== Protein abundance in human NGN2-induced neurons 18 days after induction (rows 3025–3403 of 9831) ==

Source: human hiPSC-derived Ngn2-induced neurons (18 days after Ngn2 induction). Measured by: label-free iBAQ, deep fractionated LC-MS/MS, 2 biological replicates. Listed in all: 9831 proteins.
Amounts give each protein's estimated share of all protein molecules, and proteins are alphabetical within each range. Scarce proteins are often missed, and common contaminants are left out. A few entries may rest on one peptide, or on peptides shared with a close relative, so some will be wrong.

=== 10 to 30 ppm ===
ABCA3 (Phospholipid-transporting ATPase ABCA3)
ABHD12 (Lysophosphatidylserine lipase ABHD12)
ABLIM2 (Actin-binding LIM protein 2)
ACSF2 (Medium-chain acyl-CoA ligase ACSF2, mitochondrial)
ACTL6B (Actin-like protein 6B)
ADARB1 (Double-stranded RNA-specific editase 1)
ADCY8 (Adenylate cyclase type 8)
ADGRG2 (Adhesion G-protein coupled receptor G2)
ADPRS (ADP-ribosylhydrolase ARH3)
ADRM1 (Proteasomal ubiquitin receptor ADRM1)
AGO1 (Protein argonaute-1)
AHNAK2 (Protein AHNAK2)
ALAD (Delta-aminolevulinic acid dehydratase)
APAF1 (Apoptotic protease-activating factor 1)
APC2 (Adenomatous polyposis coli protein 2)
APOOL (MICOS complex subunit MIC27)
ARFGEF2 (Brefeldin A-inhibited guanine nucleotide-exchange protein 2)
ARFIP1 (Arfaptin-1)
ARG2 (Arginase-2, mitochondrial)
ARHGAP17 (Rho GTPase-activating protein 17)
ARIH2 (E3 ubiquitin-protein ligase ARIH2)
ARRB2 (Beta-arrestin-2)
ATAD3B (ATPase family AAA domain-containing protein 3B)
ATP11C (Phospholipid-transporting ATPase IG)
ATP4A (Potassium-transporting ATPase alpha chain 1)
B3GAT3 (Galactosylgalactosylxylosylprotein 3-beta-glucuronosyltransferase 3)
BACC1 (BPTF-associated chromatin complex component 1)
BCAM (Basal cell adhesion molecule)
BGN (Biglycan)
BOD1L1 (Biorientation of chromosomes in cell division protein 1-like 1)
BOP1 (Ribosome biogenesis protein BOP1)
BROX (BRO1 domain-containing protein BROX)
BTBD8 (BTB/POZ domain-containing protein 8)
BTF3 (Transcription factor BTF3)
BUD31 (Protein BUD31 homolog)
CACNA1E (Voltage-dependent R-type calcium channel subunit alpha-1E)
CAMK4 (Calcium/calmodulin-dependent protein kinase type IV)
CAMLG (Guided entry of tail-anchored proteins factor CAMLG)
CARS2 (Probable cysteine--tRNA ligase, mitochondrial)
CBFB (Core-binding factor subunit beta)
CCDC127 (Coiled-coil domain-containing protein 127)
CCDC51 (Mitochondrial potassium channel)
CCDC88C (Protein Daple)
CCP110 (Centriolar coiled-coil protein of 110 kDa)
CDC23 (Cell division cycle protein 23 homolog)
CDC42BPA (Serine/threonine-protein kinase MRCK alpha)
CDH4 (Cadherin-4)
CDK9 (Cyclin-dependent kinase 9)
CELSR3 (Cadherin EGF LAG seven-pass G-type receptor 3)
CEMIP2 (Cell surface hyaluronidase CEMIP2)
CERS1 (Ceramide synthase 1)
CHD2 (Chromodomain-helicase-DNA-binding protein 2)
CHD3 (Chromodomain-helicase-DNA-binding protein 3)
CHGB (Secretogranin-1)
CHMP1B (Charged multivesicular body protein 1b)
CHMP3 (Charged multivesicular body protein 3)
CIAO1 (Probable cytosolic iron-sulfur protein assembly protein CIAO1)
CLCC1 (Chloride channel CLIC-like protein 1)
CLCN7 (H(+)/Cl(-) exchange transporter 7)
CLSTN3 (Calsyntenin-3)
CNOT10 (CCR4-NOT transcription complex subunit 10)
CNTNAP5 (Contactin-associated protein-like 5)
COA7 (Cytochrome c oxidase assembly factor 7)
COG5 (Conserved oligomeric Golgi complex subunit 5)
COG7 (Conserved oligomeric Golgi complex subunit 7)
COMMD3 (COMM domain-containing protein 3)
COX20 (Cytochrome c oxidase assembly protein COX20, mitochondrial)
COX7A2L (Cytochrome c oxidase subunit 7A2-like, mitochondrial)
CPNE7 (Copine-7)
CPOX (Oxygen-dependent coproporphyrinogen-III oxidase, mitochondrial)
CREBBP (CREB-binding protein)
CRELD1 (Protein disulfide isomerase CRELD1)
CSTF2 (Cleavage stimulation factor subunit 2)
CTNNBL1 (Beta-catenin-like protein 1)
CUTA (Protein CutA)
CWC15 (Spliceosome-associated protein CWC15 homolog)
CYB5A (Cytochrome b5)
CYB5R2 (NADH-cytochrome b5 reductase 2)
CYP2S1 (Cytochrome P450 2S1)
DCAF1 (DDB1- and CUL4-associated factor 1)
DCC (Netrin receptor DCC)
DCK (Deoxycytidine kinase)
DCP1A (mRNA-decapping enzyme 1A)
DCTN5 (Dynactin subunit 5)
DDI2 (Protein DDI1 homolog 2)
DHX16 (Pre-mRNA-splicing factor ATP-dependent RNA helicase DHX16)
DIRAS1 (GTP-binding protein Di-Ras1)
DNAAF5 (Dynein axonemal assembly factor 5)
DNAJB2 (DnaJ homolog subfamily B member 2)
DNAJB5 (DnaJ homolog subfamily B member 5)
DNAJC9 (DnaJ homolog subfamily C member 9)
DOCK4 (Dedicator of cytokinesis protein 4)
DPM1 (Dolichol-phosphate mannosyltransferase subunit 1)
DRG2 (Developmentally-regulated GTP-binding protein 2)
DTNA (Dystrobrevin alpha)
DYNC2H1 (Cytoplasmic dynein 2 heavy chain 1)
DYNLRB1 (Dynein light chain roadblock-type 1)
EGLN1 (Egl nine homolog 1)
EHMT1 (Histone-lysine N-methyltransferase EHMT1)
EHMT2 (Histone-lysine N-methyltransferase EHMT2)
EIF1 (Eukaryotic translation initiation factor 1)
EIF2AK4 (eIF-2-alpha kinase GCN2)
EIPR1 (EARP and GARP complex-interacting protein 1)
EMC8 (ER membrane protein complex subunit 8)
EMILIN1 (EMILIN-1)
ENY2 (Transcription and mRNA export factor ENY2)
EPN2 (Epsin-2)
ERC2 (ERC protein 2)
ERG28 (Ergosterol biosynthetic protein 28 homolog)
ERLIN1 (Erlin-1)
EXOG (Nuclease EXOG, mitochondrial)
EXOSC1 (Exosome complex component CSL4)
EXOSC5 (Exosome complex component RRP46)
EXOSC6 (Exosome complex component MTR3)
FAM114A2 (Protein FAM114A2)
FAM136A (Protein FAM136A)
FAM171A1 (Protein FAM171A1)
FASTKD5 (FAST kinase domain-containing protein 5, mitochondrial)
FAT3 (Protocadherin Fat 3)
FECH (Ferrochelatase, mitochondrial)
FIP1L1 (Pre-mRNA 3'-end-processing factor FIP1)
FIS1 (Mitochondrial fission 1 protein)
FKBP15 (FK506-binding protein 15)
FLYWCH2 (FLYWCH family member 2)
FOXK1 (Forkhead box protein K1)
FRK (Tyrosine-protein kinase FRK)
GALK1 (Galactokinase)
GATD1 (Glutamine amidotransferase-like class 1 domain-containing protein 1)
GEMIN4 (Gem-associated protein 4)
GIPC1 (PDZ domain-containing protein GIPC1)
GMIP (GEM-interacting protein)
GMNN (Geminin)
GNG12 (Guanine nucleotide-binding protein G(I)/G(S)/G(O) subunit gamma-12)
GNG4 (Guanine nucleotide-binding protein G(I)/G(S)/G(O) subunit gamma-4)
GOLGA2 (Golgin subfamily A member 2)
GPAA1 (GPI-anchor transamidase component GPAA1)
GPCPD1 (Glycerophosphocholine phosphodiesterase GPCPD1)
GPX8 (Probable glutathione peroxidase 8)
GSTA4 (Glutathione S-transferase A4)
GSTK1 (Glutathione S-transferase kappa 1)
GTF2A2 (Transcription initiation factor IIA subunit 2)
HEATR5B (HEAT repeat-containing protein 5B)
HECTD3 (E3 ubiquitin-protein ligase HECTD3)
HK2 (Hexokinase-2)
HOMER1 (Homer protein homolog 1)
HOMER3 (Homer protein homolog 3)
IGBP1 (Immunoglobulin-binding protein 1)
INPP5A (Inositol polyphosphate-5-phosphatase A)
INTS3 (Integrator complex subunit 3)
IPO11 (Importin-11)
JCHAIN (Immunoglobulin J chain)
KBTBD6 (Kelch repeat and BTB domain-containing protein 6)
KCTD12 (BTB/POZ domain-containing protein KCTD12)
KIAA0930 (Uncharacterized protein KIAA0930)
KIAA1191 (Putative monooxygenase p33MONOX)
KIAA1549 (UPF0606 protein KIAA1549)
KIF11 (Kinesin-like protein KIF11)
KSR1 (Kinase suppressor of Ras 1)
LAMTOR1 (Ragulator complex protein LAMTOR1)
LDB1 (LIM domain-binding protein 1)
LEMD3 (Inner nuclear membrane protein Man1)
LGALSL (Galectin-related protein)
LIG1 (DNA ligase 1)
LMAN2L (VIP36-like protein)
LNPEP (Leucyl-cystinyl aminopeptidase)
LRCH2 (Leucine-rich repeat and calponin homology domain-containing protein 2)
LUZP1 (Leucine zipper protein 1)
LZIC (Protein LZIC)
MAGT1 (Dolichyl-diphosphooligosaccharide--protein glycosyltransferase subunit MAGT1)
MAOA (Amine oxidase [flavin-containing] A)
MAPKAPK2 (MAP kinase-activated protein kinase 2)
MBD3 (Methyl-CpG-binding domain protein 3)
MBOAT7 (Membrane-bound acylglycerophosphatidylinositol O-acyltransferase MBOAT7)
MCF2L (Guanine nucleotide exchange factor DBS)
MCRIP1 (Mapk-regulated corepressor-interacting protein 1)
METTL26 (Methyltransferase-like 26)
MFAP1 (Microfibrillar-associated protein 1)
MFN1 (Mitofusin-1)
MGST1 (Microsomal glutathione S-transferase 1)
MLH1 (DNA mismatch repair protein Mlh1)
MRPL18 (Large ribosomal subunit protein uL18m)
MRPL27 (Large ribosomal subunit protein bL27m)
MRPL28 (Large ribosomal subunit protein bL28m)
MRPS11 (Small ribosomal subunit protein uS11m)
MRPS15 (Small ribosomal subunit protein uS15m)
MRPS16 (Small ribosomal subunit protein bS16m)
MRPS2 (Small ribosomal subunit protein uS2m)
MRPS34 (Small ribosomal subunit protein mS34)
MRPS5 (Small ribosomal subunit protein uS5m)
MRTFB (Myocardin-related transcription factor B)
MSRB2 (Methionine-R-sulfoxide reductase B2, mitochondrial)
MTA3 (Metastasis-associated protein MTA3)
MTMR7 (Phosphatidylinositol-3-phosphate phosphatase MTMR7)
MTR (Methionine synthase)
MYDGF (Myeloid-derived growth factor)
MYO9B (Unconventional myosin-IXb)
NDC1 (Nucleoporin NDC1)
NDRG3 (Protein NDRG3)
NDUFAF3 (NADH dehydrogenase [ubiquinone] 1 alpha subcomplex assembly factor 3)
NDUFS8 (NADH dehydrogenase [ubiquinone] iron-sulfur protein 8, mitochondrial)
NFU1 (NFU1 iron-sulfur cluster scaffold homolog, mitochondrial)
NFXL1 (NF-X1-type zinc finger protein NFXL1)
NHERF1 (Na(+)/H(+) exchange regulatory cofactor NHE-RF1)
NISCH (Nischarin)
NMD3 (60S ribosomal export protein NMD3)
NME4 (Nucleoside diphosphate kinase, mitochondrial)
NME7 (Nucleoside diphosphate kinase homolog 7)
NOL6 (Nucleolar protein 6)
NUDCD2 (NudC domain-containing protein 2)
NUDT16 (U8 snoRNA-decapping enzyme)
NUDT9 (ADP-ribose pyrophosphatase, mitochondrial)
NUP35 (Nucleoporin NUP35)
NUP88 (Nuclear pore complex protein Nup88)
NUTF2 (Nuclear transport factor 2)
ODR4 (Protein odr-4 homolog)
OPHN1 (Oligophrenin-1)
OSBPL9 (Oxysterol-binding protein-related protein 9)
OSGEP (tRNA N6-adenosine threonylcarbamoyltransferase)
PABPN1 (Polyadenylate-binding protein 2)
PAK5 (Serine/threonine-protein kinase PAK 5)
PAXBP1 (PAX3- and PAX7-binding protein 1)
PCBP4 (Poly(rC)-binding protein 4)
PCDH9 (Protocadherin-9)
PCDHA4 (Protocadherin alpha-4)
PDP1 ([Pyruvate dehydrogenase [acetyl-transferring]]-phosphatase 1, mitochondrial)
PDZD4 (PDZ domain-containing protein 4)
PEX11B (Peroxisomal membrane protein 11B)
PEX14 (Peroxisomal membrane protein PEX14)
PFDN4 (Prefoldin subunit 4)
PHACTR4 (Phosphatase and actin regulator 4)
PHF14 (PHD finger protein 14)
PICK1 (PRKCA-binding protein)
PIK3C3 (Phosphatidylinositol 3-kinase catalytic subunit type 3)
PIP4P1 (Type 1 phosphatidylinositol 4,5-bisphosphate 4-phosphatase)
PLCB4 (1-phosphatidylinositol 4,5-bisphosphate phosphodiesterase beta-4)
PLGRKT (Plasminogen receptor (KT))
PLS3 (Plastin-3)
PLXNA2 (Plexin-A2)
POLR1C (DNA-directed RNA polymerases I and III subunit RPAC1)
PPFIA1 (Liprin-alpha-1)
PPP1R10 (Serine/threonine-protein phosphatase 1 regulatory subunit 10)
PPP1R14B (Protein phosphatase 1 regulatory subunit 14B)
PREB (Guanine nucleotide-exchange factor SEC12)
PRKD2 (Serine/threonine-protein kinase D2)
PRRC1 (Protein PRRC1)
PTGES2 (Prostaglandin E synthase 2)
PTPRA (Receptor-type tyrosine-protein phosphatase alpha)
PTRH2 (Peptidyl-tRNA hydrolase 2, mitochondrial)
RAB11FIP2 (Rab11 family-interacting protein 2)
RAB23 (Ras-related protein Rab-23)
RAB33A (Ras-related protein Rab-33A)
RABGEF1 (Rab5 GDP/GTP exchange factor)
RABGGTB (Geranylgeranyl transferase type-2 subunit beta)
RAD21 (Double-strand-break repair protein rad21 homolog)
RAI1 (Retinoic acid-induced protein 1)
RALBP1 (RalA-binding protein 1)
RAPGEF2 (Rap guanine nucleotide exchange factor 2)
RB1 (Retinoblastoma-associated protein)
RBBP7 (Histone-binding protein RBBP7)
RBBP9 (Serine hydrolase RBBP9)
RBFOX2 (RNA binding protein fox-1 homolog 2)
RBM6 (RNA-binding protein 6)
RBM8A (RNA-binding protein 8A)
RBPJ (Recombining binding protein suppressor of hairless)
REPS1 (RalBP1-associated Eps domain-containing protein 1)
RIOX1 (Ribosomal oxygenase 1)
RMC1 (Regulator of MON1-CCZ1 complex)
RND2 (Rho-related GTP-binding protein RhoN)
RNGTT (mRNA-capping enzyme)
ROGDI (Protein rogdi homolog)
RP2 (Protein XRP2)
RPAP1 (RNA polymerase II-associated protein 1)
RPRD1A (Regulation of nuclear pre-mRNA domain-containing protein 1A)
RPRD2 (Regulation of nuclear pre-mRNA domain-containing protein 2)
RPS27L (Ribosomal protein eS27-like)
RPTOR (Regulatory-associated protein of mTOR)
SAP18 (Histone deacetylase complex subunit SAP18)
SAR1B (Small COPII coat GTPase SAR1B)
SCAF8 (SR-related and CTD-associated factor 8)
SCAMP5 (Secretory carrier-associated membrane protein 5)
SDK2 (Protein sidekick-2)
SEH1L (Nucleoporin SEH1)
SELENBP1 (Methanethiol oxidase)
SEMA3D (Semaphorin-3D)
SEPTIN4 (Septin-4)
SEPTIN8 (Septin-8)
SETD3 (Actin-histidine N-methyltransferase)
SETMAR (Histone-lysine N-methyltransferase SETMAR)
SFRP2 (Secreted frizzled-related protein 2)
SH3BP4 (SH3 domain-binding protein 4)
SIAE (Sialate O-acetylesterase)
SIGMAR1 (Sigma non-opioid intracellular receptor 1)
SLC1A2 (Excitatory amino acid transporter 2)
SLC25A10 (Mitochondrial dicarboxylate carrier)
SLC38A1 (Sodium-coupled neutral amino acid symporter 1)
SMAD4 (Mothers against decapentaplegic homolog 4)
SNAP29 (Synaptosomal-associated protein 29)
SNRPC (U1 small nuclear ribonucleoprotein C)
SNRPF (Small nuclear ribonucleoprotein F)
SNX15 (Sorting nexin-15)
SNX18 (Sorting nexin-18)
SORCS2 (VPS10 domain-containing receptor SorCS2)
SPATS2L (SPATS2-like protein)
SPG7 (Mitochondrial inner membrane m-AAA protease component paraplegin)
SPIN1 (Spindlin-1)
SPRYD4 (SPRY domain-containing protein 4)
SRR (Serine racemase)
SRSF11 (Serine/arginine-rich splicing factor 11)
SSBP2 (Single-stranded DNA-binding protein 2)
STMN3 (Stathmin-3)
STX8 (Syntaxin-8)
SUCLG2 (Succinate--CoA ligase [GDP-forming] subunit beta, mitochondrial)
SULT4A1 (Sulfotransferase 4A1)
SUPV3L1 (ATP-dependent RNA helicase SUPV3L1, mitochondrial)
SYAP1 (Synapse-associated protein 1)
SYNGR1 (Synaptogyrin-1)
TAB1 (TGF-beta-activated kinase 1 and MAP3K7-binding protein 1)
TAOK2 (Serine/threonine-protein kinase TAO2)
TARS2 (Threonine--tRNA ligase, mitochondrial)
TBC1D5 (TBC1 domain family member 5)
TBPL1 (TATA box-binding protein-like 1)
TCF20 (Transcription factor 20)
TENM2 (Teneurin-2)
TFIP11 (Tuftelin-interacting protein 11)
TGFBRAP1 (Transforming growth factor-beta receptor-associated protein 1)
THOC1 (THO complex subunit 1)
THOC5 (THO complex subunit 5)
TIMM13 (Mitochondrial import inner membrane translocase subunit Tim13)
TIMM29 (Mitochondrial import inner membrane translocase subunit Tim29)
TMA7 (Translation machinery-associated protein 7)
TMCC1 (Transmembrane and coiled-coil domains protein 1)
TMEM106B (Transmembrane protein 106B)
TMEM109 (Voltage-gated monoatomic cation channel TMEM109)
TMEM214 (Transmembrane protein 214)
TMTC4 (Protein O-mannosyl-transferase TMTC4)
TMX3 (Protein disulfide-isomerase TMX3)
TOMM20 (Mitochondrial import receptor subunit TOM20 homolog)
TPMT (Thiopurine S-methyltransferase)
TRAPPC1 (Trafficking protein particle complex subunit 1)
TRAPPC11 (Trafficking protein particle complex subunit 11)
TRAPPC6B (Trafficking protein particle complex subunit 6B)
TRIM9 (E3 ubiquitin-protein ligase TRIM9)
TRPV2 (Transient receptor potential cation channel subfamily V member 2)
TTC19 (Tetratricopeptide repeat protein 19, mitochondrial)
TTC7B (Tetratricopeptide repeat protein 7B)
TTC9C (Tetratricopeptide repeat protein 9C)
TUBGCP2 (Gamma-tubulin complex component 2)
TUBGCP3 (Gamma-tubulin complex component 3)
TXNDC12 (Thioredoxin domain-containing protein 12)
UBE2Q1 (Ubiquitin-conjugating enzyme E2 Q1)
UQCRH (Cytochrome b-c1 complex subunit 6, mitochondrial)
USP19 (Ubiquitin carboxyl-terminal hydrolase 19)
USP48 (Ubiquitin carboxyl-terminal hydrolase 48)
UTP20 (Small subunit processome component 20 homolog)
VIPAS39 (Spermatogenesis-defective protein 39 homolog)
VPS13A (Intermembrane lipid transfer protein VPS13A)
VPS39 (Vam6/Vps39-like protein)
VPS41 (Vacuolar protein sorting-associated protein 41 homolog)
VWA8 (von Willebrand factor A domain-containing protein 8)
WASH2P (WAS protein family homolog 2)
WDFY1 (WD repeat and FYVE domain-containing protein 1)
WDHD1 (WD repeat and HMG-box DNA-binding protein 1)
WDR26 (WD repeat-containing protein 26)
WDR33 (pre-mRNA 3' end processing protein WDR33)
WDR45B (WD repeat domain phosphoinositide-interacting protein 3)
WDR6 (tRNA (34-2'-O)-methyltransferase regulator WDR6)
WIZ (Protein Wiz)
WNK3 (Serine/threonine-protein kinase WNK3)
WTAP (Pre-mRNA-splicing regulator WTAP)
YARS2 (Tyrosine--tRNA ligase, mitochondrial)
YIF1B (Protein YIF1B)
YY1 (Transcriptional repressor protein YY1)
ZC3H13 (Zinc finger CCCH domain-containing protein 13)
ZC3H15 (Zinc finger CCCH domain-containing protein 15)
ZC3HAV1 (Zinc finger CCCH-type antiviral protein 1)
ZMIZ1 (Zinc finger MIZ domain-containing protein 1)
ZMPSTE24 (CAAX prenyl protease 1 homolog)
ZNF22 (Zinc finger protein 22)
ZYG11B (Protein zyg-11 homolog B)